# Proteins in microvesicles from CHO-K1 suspension cultures during logarithmic growth

CHO-K1 Chinese hamster ovary cells were grown in suspension in serum-free medium in bioreactor batch cultures. During exponential growth, larger extracellular vesicles (microvesicles) were pelleted from cleared culture broth at 20,000 g, before the filtration and ultracentrifugation used to collect smaller vesicles.

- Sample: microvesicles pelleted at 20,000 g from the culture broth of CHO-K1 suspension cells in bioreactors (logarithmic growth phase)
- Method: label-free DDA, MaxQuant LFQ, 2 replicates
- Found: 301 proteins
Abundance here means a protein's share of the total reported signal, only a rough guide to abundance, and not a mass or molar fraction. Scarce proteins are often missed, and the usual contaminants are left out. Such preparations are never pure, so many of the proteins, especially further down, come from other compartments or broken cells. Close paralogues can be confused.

| gene | accession | protein name | amount (%) | found in |
| --- | --- | --- | --- | --- |
| Racgap1 | G3HX62 | Rac GTPase-activating protein 1 | 5.4 | 2/2 |
| LOC100752904 | G3HDU1 | H1.2 linker histone, cluster member | 4.9 | 2/2 |
| Kif23 | G3H3R6 | Kinesin-like protein | 4.1 | 2/2 |
| I79_017372 | G3I1V3 | Fibronectin | 3.9 | 2/2 |
| I79_010495 | G3HIM1 | Basement membrane-specific heparan sulfate proteoglycan core protein | 3.5 | 2/2 |
| I79_004757 | G3H3E2 | Complement C1q tumor necrosis factor-related protein 1 | 2.9 | 2/2 |
| Tinagl1 | G3H1W4 | Tubulointerstitial nephritis antigen-like | 2.2 | 2/2 |
| Emilin1 | G3GXS2 | EMILIN-1 | 2.2 | 2/2 |
| Clu | G3HNJ3 | Clusterin | 2 | 2/2 |
| Itgb1 | G3HZ55 | Integrin beta | 2 | 2/2 |
| I79_004852 | G3H3K4 | Kinesin-like protein KIF14 | 1.9 | 2/2 |
| Aldoa | G3I4H6 | Fructose-bisphosphate aldolase | 1.8 | 2/2 |
| H671_4g13227 | A0A061I4R8 | Heat shock protein Hsp20 containing protein | 1.8 | 2/2 |
| Eras | A0A061HX70 |  | 1.5 | 2/2 |
| Tax1bp1 | G3HD85 | Tax1-binding protein 1 isoform X1 | 1.5 | 2/2 |
| Hspa8 | A0A061I5D1 |  | 1.4 | 2/2 |
| Gm17087 | V9GXQ2 |  | 1.4 | 2/2 |
| HSPA5 | G3I8R9 | Endoplasmic reticulum chaperone BiP | 1.3 | 2/2 |
| H671_2g5665 | A0A061IG65 | Collagen alpha-2(V) chain | 1.3 | 2/2 |
| H671_4g12093 | A0A061I857 | Large ribosomal subunit protein eL29 | 1.2 | 2/2 |
| Cit | G3GU69 | Citron Rho-interacting kinase | 1.2 | 2/2 |
| Anxa1 | G3I5L3 | Annexin | 1.2 | 2/2 |
| Cfl1 | G3IDM2 | Cofilin 1, non-muscle | 1.2 | 2/2 |
| Pcolce | A0A061I523 | Procollagen C-endopeptidase enhancer 1 | 1.1 | 2/2 |
| I79_009191 | G3HF38 | Basigin | 1.1 | 2/2 |
| I79_003599 | G3H0E4 | Chondroitin sulfate proteoglycan 4 | 1.1 | 2/2 |
| Slc9a3r1 | G3GTH2 | Na(+)/H(+) exchange regulatory cofactor NHE-RF | 1 | 2/2 |
| ICAM1 | Q9ERF7 | Intercellular adhesion molecule 1 | 1 | 2/2 |
| I79_003745 | G3H0S7 | Beta-2-microglobulin | 0.93 | 2/2 |
| Gpc1 | G3H4T5 |  | 0.92 | 2/2 |
| Tpm3 | G3HC01 |  | 0.86 | 2/2 |
| I79_021326 | G3ICD3 | Lactadherin | 0.85 | 2/2 |
| I79_011286 | G3HKQ7 | Microtubule-associated protein | 0.85 | 2/2 |
| Lgals1 | G3I4Z7 | Galectin | 0.83 | 2/2 |
| LOC100757539 | G3I968 | Histone H2A | 0.8 | 2/2 |
| Atp1a1 | A0A061IKK9 |  | 0.7 | 2/2 |
| Flnb | G3HFM4 | Filamin, beta | 0.7 | 2/2 |
| I79_018721 | G3I5H3 | Elongation factor 1-delta | 0.67 | 2/2 |
| Tagln2 | G3H7Z2 | Transgelin | 0.64 | 2/2 |
| I79_022098 | G3IEF1 | Ferritin | 0.59 | 2/2 |
| I79_024197 | G3IK05 | Lactadherin | 0.58 | 2/2 |
| Eif4b | G3IH96 | Eukaryotic translation initiation factor 4B | 0.58 | 2/2 |
| Ccdc80 | G3H092 | Coiled-coil domain-containing protein 80 | 0.58 | 2/2 |
| Rdx | G3HFP1 | Radixin | 0.56 | 2/2 |
| Tkt | G3GUU5 | Transketolase | 0.56 | 2/2 |
| Mapre1 | A0A061I1S5 |  | 0.55 | 2/2 |
| Pxdn | G3HBI1 | Peroxidasin | 0.54 | 2/2 |
| I79_023340 | G3IHN6 | Amino acid transporter heavy chain SLC3A2 | 0.53 | 2/2 |
| Stip1 | G3I877 |  | 0.53 | 2/2 |
| Eif4g1 | A0A061I4T0 |  | 0.52 | 2/2 |
| Pdcd6ip | G3H2N6 |  | 0.49 | 2/2 |
| I79_004785 | G3H3G9 | Septin-9 | 0.48 | 2/2 |
| Nsfl1c | G3H6Y6 | NSFL1 cofactor p47 | 0.47 | 2/2 |
| I79_002954 | G3GYP9 | Peroxiredoxin-1 | 0.46 | 2/2 |
| PAICS | M1RNR0 | Bifunctional phosphoribosylaminoimidazole carboxylase/phosphoribosylaminoimidazole succinocarboxamide synthetase | 0.46 | 2/2 |
| Cdc42 | G3HIM4 | Cell division control protein 42 homolog | 0.42 | 2/2 |
| Epb41l2 | A0A061IIW3 | Band 4.1-like protein 2 | 0.42 | 2/2 |
| Pebp1 | G3GU60 | Phosphatidylethanolamine-binding protein 1 | 0.4 | 2/2 |
| Cat | G3GYY6 | Catalase | 0.39 | 2/2 |
| Eef1b2 | G3HDL6 |  | 0.38 | 2/2 |
| LOC100760000 | G3HGP4 | Acetyl-CoA acetyltransferase, cytosolic | 0.37 | 2/2 |
| Mthfd1 | G3H4Z5 | C-1-tetrahydrofolate synthase, cytoplasmic | 0.36 | 2/2 |
| I79_007487 | G3HAN1 | Charged multivesicular body protein 4b | 0.36 | 2/2 |
| H671_1g3972 | A0A061IGY1 | Bone marrow stromal antigen 2 | 0.34 | 2/2 |
| Clic1 | G3HZF4 | Chloride intracellular channel protein | 0.34 | 2/2 |
| Ezr | A0A061IM94 |  | 0.33 | 2/2 |
| Cct3 | G3HG83 | T-complex protein 1 subunit gamma | 0.32 | 2/2 |
| Rpl23a | G3IGI0 |  | 0.32 | 2/2 |
| H671_1g1705 | A0A061IR35 | Drebrin-like protein | 0.31 | 2/2 |
| Ptgfrn | G3H902 |  | 0.31 | 2/2 |
| Adgrg1 | G3I3K5 | Adhesion G-protein coupled receptor G1 | 0.3 | 2/2 |
| I79_006244 | G3H7B3 | Galectin | 0.3 | 2/2 |
| Cd151 | A0A061IBK7 | Tetraspanin | 0.3 | 2/2 |
| Ywhab | G3HLS2 |  | 0.28 | 2/2 |
| Col12a1 | A0A061IAR2 | Collagen alpha-1(XII) chain | 0.28 | 2/2 |
| Itga5 | A0A061IJ01 | Integrin alpha-5 | 0.28 | 2/2 |
| Hist1h2bk | G3HDT7 | Histone H2B | 0.28 | 2/2 |
| Gng12 | G3I7T9 | Guanine nucleotide-binding protein subunit gamma | 0.27 | 2/2 |
| Phgdh | G3HP75 | D-3-phosphoglycerate dehydrogenase | 0.27 | 2/2 |
| H671_1g1302 | A0A061IRC2 | Spectrin beta chain, brain 1 isoform 1 | 0.26 | 2/2 |
| I79_008649 | G3HDR3 | T-complex protein 1 subunit delta | 0.26 | 2/2 |
| Atic | G3I1V4 | Bifunctional purine biosynthesis protein ATIC | 0.25 | 2/2 |
| Rpl8 | G3IN18 | Large ribosomal subunit protein uL2 | 0.25 | 2/2 |
| I79_005485 | G3H5A7 | Netrin receptor UNC5 | 0.25 | 2/2 |
| Ldha | Q06BU8 | L-lactate dehydrogenase | 0.24 | 2/2 |
| Rpl35 | G3HZI1 | Large ribosomal subunit protein uL29 | 0.23 | 2/2 |
| H671_2g7362 | A0A061IBY9 | Golgi-associated plant pathogenesis-related protein 1 | 0.23 | 2/2 |
| H671_2g5666 | A0A061IIR5 | Collagen alpha-1(III) chain-like isoform 2 | 0.21 | 2/2 |
| I79_020676 | G3IAQ0 | phosphopyruvate hydratase | 0.2 | 2/2 |
| Ywhaz | G3HKZ1 | 14-3-3 protein zeta/delta | 0.2 | 2/2 |
| Gdi2 | G3GR73 | Rab GDP dissociation inhibitor | 0.19 | 2/2 |
| Slc7a5 | G3GRU9 | Large neutral amino acids transporter small subunit 1 | 0.19 | 2/2 |
| Park7 | G3IEU2 | protein deglycase | 0.19 | 2/2 |
| Loxl3 | G3I7U8 |  | 0.19 | 2/2 |
| H671_1g2904 | A0A098KXB1 | Cytosol aminopeptidase | 0.19 | 2/2 |
| I79_000007 | G3GR64 | Inter-alpha-trypsin inhibitor heavy chain H5 | 0.19 | 2/2 |
| I79_021290 | G3IC99 | Septin | 0.19 | 2/2 |
| Uba1 | G3IBG3 | Ubiquitin-like modifier-activating enzyme 1 | 0.19 | 2/2 |
| Pdlim1 | G3HXY1 | PDZ and LIM domain 1 (elfin) | 0.19 | 2/2 |
| I79_018157 | G3I3Y6 | Glutathione S-transferase | 0.19 | 2/2 |
| Hnrnpc | A0A061IKW7 | Heterogeneous nuclear ribonucleoprotein C-like 1-like isoform 2 | 0.18 | 2/2 |
| Alcam | G3HRF8 | CD166 antigen | 0.18 | 2/2 |
| Prss35 | G3GTC6 | Inactive serine protease 35 | 0.18 | 2/2 |
| H671_3g8716 | A0A061IET8 | 60S ribosomal protein L13 | 0.18 | 2/2 |
| P4hb | A0A061I0G5 | Protein disulfide-isomerase | 0.18 | 2/2 |
| H671_3g9664 | A0A061ID55 | Neuroblast differentiation-associated protein AHNAK-like protein | 0.18 | 2/2 |
| Itgav | G3HHR9 |  | 0.18 | 2/2 |
| Zdhhc5 | G3HRH7 | Palmitoyltransferase | 0.18 | 2/2 |
| Rps27 | A0A061IMX1 | 40S ribosomal protein S27 | 0.17 | 2/2 |
| Pak2 | G3GSK4 | non-specific serine/threonine protein kinase | 0.17 | 2/2 |
| Bag3 | G3ICC2 | BAG family molecular chaperone regulator 3 | 0.17 | 2/2 |
| Sparc | G3H584 |  | 0.16 | 2/2 |
| H671_3g8828 | A0A061IEF1 | Drebrin | 0.16 | 2/2 |
| Hsph1 | A0A061I835 | Heat shock protein 105 kDa | 0.16 | 2/2 |
| Rpl36a | G3HH35 |  | 0.16 | 2/2 |
| Cct5 | G3H7K5 | T-complex protein 1 subunit epsilon | 0.16 | 2/2 |
| Gja1 | Q80Z93 | Gap junction protein | 0.16 | 2/2 |
| Pafah1b3 | A0A061HUZ2 |  | 0.16 | 1/2 |
| Anxa5 | G3I5A4 | Annexin | 0.16 | 2/2 |
| Cald1 | G3I0Q0 |  | 0.16 | 2/2 |
| Cdc42se1 | G3H2Y3 | CDC42 small effector protein 1 | 0.15 | 2/2 |
| I79_023445 | G3IHY5 | 6-phosphogluconate dehydrogenase, decarboxylating | 0.15 | 2/2 |
| S100a11 | G3HUU6 | Protein S100 | 0.15 | 2/2 |
| Cdc37 | G3H6C5 | Hsp90 co-chaperone Cdc37 | 0.14 | 2/2 |
| Akr1a1 | G3GYP7 | Aldo-keto reductase family 1 member A1 | 0.14 | 2/2 |
| Myh10 | G3GY44 | Myosin-10 | 0.14 | 2/2 |
| Hsp90b1 | G3HQM6 | Endoplasmin | 0.14 | 2/2 |
| Fasn | G3GXD7 | Fatty acid synthase | 0.14 | 2/2 |
| H671_1g3742 | A0A061IKQ2 | Cornifin-A-like protein | 0.14 | 2/2 |
| I79_001515 | G3GUY9 | Tumor necrosis factor receptor superfamily member 10B | 0.13 | 2/2 |
| Cd44 | G3GYZ1 |  | 0.13 | 2/2 |
| H671_3g10301 | A0A061I743 | Periaxin | 0.13 | 2/2 |
| Glrx | G3H756 | Glutaredoxin-1 | 0.13 | 2/2 |
| I79_001876 | G3GVX1 | Ribosome-binding protein 1 | 0.13 | 2/2 |
| Rps3a1 | G3HKG8 | 40S ribosomal protein S3a | 0.13 | 2/2 |
| Lama5 | G3HGW6 | Laminin subunit alpha-5 | 0.12 | 2/2 |
| Pcbp1 | G3HXL1 | Poly(rC)-binding protein 1 | 0.12 | 2/2 |
| Rap1b | G3GY22 | small monomeric GTPase | 0.11 | 2/2 |
| Cndp2 | G3I692 | Cytosolic non-specific dipeptidase | 0.11 | 2/2 |
| H671_2g5970 | A0A061IEH1 | Myosin-9 | 0.11 | 2/2 |
| I79_003849 | G3H125 | Amino acid transporter | 0.11 | 2/2 |
| Psrc1 | G3I7B0 | Proline/serine-rich coiled-coil 1 | 0.11 | 2/2 |
| I79_017852 | G3I351 | Small ribosomal subunit protein uS4 | 0.11 | 2/2 |
| Abcf1 | A0A061INL5 | ATP-binding cassette sub-family F member 1 | 0.11 | 2/2 |
| Mvp | G3I4I9 |  | 0.11 | 2/2 |
| I79_018001 | G3I3J3 | A disintegrin and metalloproteinase with thrombospondin motifs 1 | 0.11 | 2/2 |
| I79_012448 | G3HNV4 | Triosephosphate isomerase | 0.11 | 1/2 |
| Eif3c | A0A061I773 |  | 0.1 | 2/2 |
| Stx4 | G3I7C7 | Syntaxin-4 | 0.1 | 2/2 |
| I79_022378 | G3IF62 | Ras GTPase-activating-like protein IQGAP1 | 0.1 | 2/2 |
| Cttn | G3HQ69 | Src substrate cortactin | 0.1 | 1/2 |
| LOC100752547 | G3I501 | Histone H1.0 | 0.1 | 2/2 |
| H671_1g2886 | G3IID6 | High mobility group protein B1 | 0.1 | 2/2 |
| I79_024625 | G3IL63 | Caspase-7 | 0.099 | 2/2 |
| Sdc4 | G3HLT3 | Syndecan | 0.099 | 2/2 |
| H671_3g9463 | A0A061IA72 | Kinesin-like protein | 0.099 | 2/2 |
| Q8MHC2 | Q8MHC2 | MHC class I antigen Hm1-C4 | 0.098 | 2/2 |
| Hist2h3b | G3H2T7 | Histone H3 | 0.095 | 2/2 |
| Psmd2 | A0A061IBI6 | 26S proteasome non-ATPase regulatory subunit 2 | 0.095 | 2/2 |
| I79_022400 | G3IF80 | Nucleolin | 0.092 | 2/2 |
| H671_1g3499 | A0A061INA9 | Lamina-associated polypeptide 2, isoforms beta/delta/epsilon/gamma | 0.09 | 2/2 |
| Dlg1 | A0A061I5J1 |  | 0.09 | 2/2 |
| EIF3A | A0A061IH24 | Eukaryotic translation initiation factor 3 subunit A | 0.089 | 2/2 |
| Rps19 | A0A061HVT8 |  | 0.089 | 2/2 |
| I79_015301 | G3HWE4 | Nidogen-1 | 0.086 | 2/2 |
| I79_008220 | G3HCK9 | Far upstream element-binding protein 2 | 0.085 | 2/2 |
| H671_1g3484 | A0A061IK90 | Zyxin | 0.081 | 2/2 |
| Nptn | G3HEJ1 |  | 0.08 | 2/2 |
| H671_1g3330 | G3HQP8 | Tubulin beta chain | 0.078 | 2/2 |
| LOC100765163 | G3HY03 | D-dopachrome decarboxylase | 0.076 | 2/2 |
| I79_017439 | G3I216 | Triosephosphate isomerase | 0.075 | 1/2 |
| Mgst1 | G3H9Z1 | Microsomal glutathione S-transferase 1 | 0.075 | 2/2 |
| I79_015381 | G3HWJ7 | Protein scribble-like | 0.074 | 2/2 |
| I79_000655 | G3GSN8 | Integrin beta | 0.074 | 2/2 |
| Rpsa | G3HQX0 |  | 0.074 | 2/2 |
| H671_5g14835 | A0A061HYZ1 | Peroxiredoxin-6 | 0.074 | 2/2 |
| Aars | G3IG23 | Alanine--tRNA ligase, cytoplasmic | 0.073 | 2/2 |
| Rnh1 | G3I3F3 | Ribonuclease inhibitor | 0.073 | 2/2 |
| I79_013464 | G3HRJ2 | 182 kDa tankyrase-1-binding protein | 0.072 | 2/2 |
| H671_2g5605 | A0A061IGG6 | Brain acid soluble protein 1 | 0.072 | 2/2 |
| Dpysl2 | G3HNK4 | Dihydropyrimidinase-related protein 2 | 0.071 | 1/2 |
| Cad | G3GXT2 |  | 0.071 | 2/2 |
| Hmgcs1 | G3HMY0 | Hydroxymethylglutaryl-CoA synthase | 0.068 | 1/2 |
| I79_000157 | G3GRK8 | HECT-type E3 ubiquitin transferase | 0.065 | 2/2 |
| I79_020269 | G3I9L7 | EGF-containing fibulin-like extracellular matrix protein 1 | 0.064 | 2/2 |
| Serpinh1 | G3IDD4 |  | 0.064 | 2/2 |
| Vbp1 | A0A061HZ44 | Prefoldin subunit 3 | 0.063 | 2/2 |
| Tgm2 | G3GXZ0 | Protein-glutamine gamma-glutamyltransferase 2 | 0.063 | 2/2 |
| Coro1b | G3I3Z5 | Coronin | 0.062 | 2/2 |
| Hspe1 | A0A061ID29 |  | 0.062 | 2/2 |
| I79_022432 | G3IFB0 | Serine/arginine repetitive matrix protein 2 | 0.06 | 2/2 |
| I79_024849 | G3ILS7 | 26S proteasome non-ATPase regulatory subunit 5 | 0.06 | 1/2 |
| Rpl6 | G3GU30 | 60S ribosomal protein L6 | 0.06 | 2/2 |
| Csrp1 | G3H3I9 | Cysteine and glycine-rich protein 1 | 0.06 | 2/2 |
| Kxd1 | A0A061IQB8 |  | 0.057 | 2/2 |
| Pfkl | G3H8W5 |  | 0.057 | 1/2 |
| I79_016187 | G3HYP6 | Nuclear migration protein nudC | 0.057 | 1/2 |
| Cct2 | G3HZ42 | T-complex protein 1 subunit beta | 0.056 | 2/2 |
| Q8MHC5 | Q8MHC5 | MHC class I antigen Hm1-C1 | 0.056 | 2/2 |
| I79_016430 | G3HZD1 | Tenascin-X | 0.056 | 2/2 |
| Rab35 | G3GU73 |  | 0.054 | 2/2 |
| I79_002180 | G3GWQ1 | Vinculin | 0.054 | 2/2 |
| Loxl4 | G3GZY4 | Lysyl oxidase homolog 4 | 0.052 | 2/2 |
| Plk1 | G3IN30 | Serine/threonine-protein kinase PLK | 0.051 | 1/2 |
| I79_017214 | G3I1F9 | Chromosome-associated kinesin KIF4 | 0.051 | 2/2 |
| Cd36 | A0A061IRG8 |  | 0.051 | 2/2 |
| I79_024805 | G3ILN5 | Reticulocalbin-3 | 0.049 | 1/2 |
| Lamb1 | A0A061I094 |  | 0.047 | 2/2 |
| I79_006630 | G3H8D0 | Guanine nucleotide-binding protein G(i) subunit alpha-2 | 0.047 | 1/2 |
| I79_018113 | G3I3U5 | Nidogen-1 | 0.047 | 2/2 |
| I79_006898 | G3H936 | Uncharacterized protein KIAA1522 | 0.046 | 2/2 |
| Cavin1 | G3HLX0 | Caveolae associated 1 | 0.046 | 2/2 |
| Sh3bgrl | A0A061I0I3 | SH3 domain-binding glutamic acid-rich-like protein | 0.044 | 1/2 |
| Farp1 | G3GS69 | FERM, ARHGEF and pleckstrin domain-containing protein 1 | 0.044 | 1/2 |
| Arhgdia | G3GXB0 | Rho GDP-dissociation inhibitor 1 | 0.042 | 2/2 |
| Psmd9 | G3H256 | 26S proteasome non-ATPase regulatory subunit 9 | 0.041 | 1/2 |
| H671_xg20564 | A0A061HZM3 | Charged multivesicular body protein 1b-2-like protein | 0.04 | 2/2 |
| Pfdn2 | A0A061I3N6 | Prefoldin subunit 2 | 0.04 | 2/2 |
| I79_000753 | G3GSY1 | Sodium/potassium-transporting ATPase subunit beta | 0.04 | 2/2 |
| Usp5 | G3GUP7 | Ubiquitin carboxyl-terminal hydrolase | 0.039 | 1/2 |
| G6pdx | A0A061HU29 | Glucose-6-phosphate 1-dehydrogenase | 0.039 | 2/2 |
| Hspb8 | G3GU64 | Heat shock protein beta-8 | 0.037 | 1/2 |
| Rpl27a | G3I3W6 | Large ribosomal subunit protein uL15 | 0.036 | 2/2 |
| I79_009786 | G3HGP6 | T-complex protein 1 subunit alpha | 0.035 | 1/2 |
| I79_010091 | G3HHH4 | Phosphate transporter | 0.035 | 1/2 |
| Pls3 | A0A061HWC7 |  | 0.034 | 1/2 |
| Lpl | A0A061IKA1 | Lipoprotein lipase | 0.034 | 1/2 |
| Actn1 | G3H1K9 |  | 0.034 | 1/2 |
| I79_011108 | G3HK90 | 14-3-3 protein eta | 0.034 | 1/2 |
| I79_012978 | G3HQ83 | F-actin monooxygenase | 0.033 | 2/2 |
| Rpn1 | G3HID0 | Dolichyl-diphosphooligosaccharide--protein glycosyltransferase subunit 1 | 0.033 | 1/2 |
| Mdh1 | G3HDQ2 | Malate dehydrogenase | 0.033 | 2/2 |
| Clta | G3IE25 |  | 0.032 | 1/2 |
| LOC100753254 | G3I5H1 | Glutathione S-transferase | 0.031 | 1/2 |
| Gnb1 | G3I1X8 | Guanine nucleotide binding protein (G protein), beta 1 | 0.031 | 2/2 |
| I79_015376 | G3HWJ3 | Plectin | 0.031 | 1/2 |
| Upar | Q9R119 | Urokinase plasminogen activator surface receptor | 0.031 | 1/2 |
| I79_007123 | G3H9P3 | non-specific serine/threonine protein kinase | 0.031 | 1/2 |
| Dstn | G3GVX2 | Destrin | 0.03 | 2/2 |
| H671_1g1045 | A0A061IN67 | Semaphorin-3C | 0.029 | 1/2 |
| Pfdn5 | G3HV50 | Prefoldin subunit 5 | 0.029 | 2/2 |
| H671_8g19557 | A0A061HWS2 | Protein disulfide-isomerase | 0.028 | 2/2 |
| I79_007934 | G3HBY2 | Hematological and neurological expressed 1-like protein | 0.027 | 1/2 |
| Slc9a1 | G3HYP1 | Sodium/hydrogen exchanger | 0.026 | 1/2 |
| I79_012882 | G3HPZ5 | Macrophage-capping protein | 0.026 | 1/2 |
| H671_1g1571 | A0A061IMQ7 | Prolow-density lipoprotein receptor-related protein 1 | 0.026 | 1/2 |
| Carhsp1 | G3GVM9 | Calcium-regulated heat-stable protein 1 | 0.025 | 1/2 |
| Cap1 | G3HN88 | Adenylyl cyclase-associated protein | 0.025 | 1/2 |
| I79_009544 | G3HG25 | Laminin subunit gamma-1 | 0.025 | 1/2 |
| Nmt1 | G3HLM2 | Glycylpeptide N-tetradecanoyltransferase | 0.024 | 1/2 |
| H671_21755 | A0A061HWD0 | VASP tetramerisation containing protein | 0.024 | 1/2 |
| Yars | G3H935 | Tyrosine--tRNA ligase | 0.023 | 1/2 |
| I79_007989 | G3HC39 | Farnesyl pyrophosphate synthase | 0.022 | 1/2 |
| Adh5 | A0A061ILB4 | S-(hydroxymethyl)glutathione dehydrogenase | 0.022 | 1/2 |
| I79_015570 | G3HX53 | Scavenger receptor class B member 1 | 0.021 | 1/2 |
| H671_2g6481 | A0A061IE32 | 60 kDa heat shock protein, mitochondrial | 0.021 | 2/2 |
| H671_4g11873 | A0A061IAY3 | Serine/threonine-protein kinase OSR1 | 0.02 | 1/2 |
| Rpl3 | G3I2I9 | Large ribosomal subunit protein uL3 | 0.02 | 1/2 |
| I79_001750 | G3GVL1 | Transient receptor potential cation channel subfamily V member 2 | 0.02 | 1/2 |
| I79_005529 | G3H5E2 | Band 4.1-like protein 5 | 0.019 | 1/2 |
| Pacsin3 | G3GYK0 | Protein kinase C and casein kinase II substrate protein 3 | 0.019 | 1/2 |
| I79_017000 | G3I0V9 | Liprin-beta-1 | 0.018 | 1/2 |
| Adss | V5QSN9 | Adenylosuccinate synthetase isozyme 2 | 0.018 | 1/2 |
| Rplp0 | G3GU76 |  | 0.018 | 1/2 |
| Ppp1r18 | G3HQQ2 | Phostensin | 0.018 | 1/2 |
| I79_010126 | G3HHM2 | Histone H3.1t | 0.017 | 2/2 |
| Hnrnpd | G3I782 |  | 0.017 | 1/2 |
| Anxa6 | G3H576 | Annexin | 0.017 | 1/2 |
| Gss | G3HAP7 | Glutathione synthetase | 0.017 | 1/2 |
| Cpne1 | G3HAR2 |  | 0.015 | 1/2 |
| Tspan6 | A0A061HVB5 | Tetraspanin | 0.015 | 1/2 |
| Rpl23 | G3H5W4 | Large ribosomal subunit protein uL14 | 0.015 | 1/2 |
| I79_015746 | G3HXL9 | AP2-associated protein kinase 1 | 0.015 | 1/2 |
| I79_007616 | G3HB04 | protein disulfide-isomerase | 0.015 | 1/2 |
| Pak1 | G3ILW0 | Non-specific serine/threonine protein kinase | 0.015 | 1/2 |
| I79_023952 | G3IJB9 | UDP-N-acetylhexosamine pyrophosphorylase-like protein 1 | 0.015 | 1/2 |
| I79_006097 | G3H6X6 | Utrophin | 0.014 | 1/2 |
| Slk | G3IGI9 | non-specific serine/threonine protein kinase | 0.014 | 1/2 |
| I79_001573 | G3GV42 | asparagine--tRNA ligase | 0.014 | 1/2 |
| GNAQ | Q3HR10 | Guanine nucleotide-binding protein subunit alpha | 0.013 | 1/2 |
| Anxa4 | G3HXL6 | Annexin | 0.013 | 1/2 |
| Got1 | G3GZZ0 | Aspartate aminotransferase | 0.013 | 1/2 |
| H671_1g3085 | A0A061IL36 | Ubiquitin carboxyl-terminal hydrolase | 0.013 | 1/2 |
| Hgs | G3GX75 | Hepatocyte growth factor-regulated tyrosine kinase substrate | 0.012 | 1/2 |
| Ahcyl2 | G3IHR8 | Adenosylhomocysteinase | 0.012 | 2/2 |
| Idi1 | G3GR90 | Isopentenyl-diphosphate Delta-isomerase 1 | 0.011 | 1/2 |
| Slc6a8 | A0A061HU66 | Transporter | 0.011 | 1/2 |
| Cc2d1b | G3GVZ4 | Coiled-coil and C2 domain-containing protein 1B | 0.011 | 1/2 |
| Bag6 | A0A061IPP2 |  | 0.011 | 1/2 |
| Mpp1 | A0A061HXZ6 |  | 0.0093 | 1/2 |
| Rnpep | G3H3H9 |  | 0.0091 | 1/2 |
| Hp1bp3 | G3I486 | Heterochromatin protein 1-binding protein 3 | 0.0081 | 1/2 |
| I79_017689 | G3I2P6 | DnaJ homolog subfamily C member 9 | 0.0075 | 1/2 |
| I79_013736 | G3HSA7 | Thioredoxin domain-containing protein 17 | 0.0074 | 1/2 |
| Zc3hav1 | G3HH79 | Zinc finger CCCH type, antiviral 1 | 0.0071 | 1/2 |
| CUNH12orf57 | G3GUQ4 | Protein C10 | 0.0064 | 1/2 |
| I79_000224 | G3GRT0 | Adenine phosphoribosyltransferase | 0.005 | 1/2 |
| I79_017750 | G3I2V6 | Plexin-B2 | 0.0046 | 1/2 |
| Hdlbp | G3H4V0 | Vigilin | 0.0043 | 1/2 |
| I79_001716 | G3GVH7 | Lethal(2) giant larvae protein-like 1 | 0.0034 | 1/2 |
| Vta1 | G3HAV4 | Vacuolar protein sorting-associated protein VTA1 homolog | 0.003 | 1/2 |

Cytokinesis midbody proteins rank near the top: Rac GTPase-activating protein 1, the kinesins KIF23 and KIF14, and citron kinase. This fits midbody remnants released by dividing cells. A 20,000 g pellet can also contain apoptotic bodies and cell debris.